# THO complex subunit 1 (I79_014746) in Cricetulus griseus

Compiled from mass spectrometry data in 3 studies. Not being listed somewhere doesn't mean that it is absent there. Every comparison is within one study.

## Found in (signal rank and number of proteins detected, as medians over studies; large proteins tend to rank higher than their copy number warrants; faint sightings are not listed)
• CHO-K1GS cells: rank 1100 of 4700 (1 study)
• CHO-K1 cells: rank 1600 of 5000 (2 studies)
• V79 cells: rank 1400 of 2200 (1 study)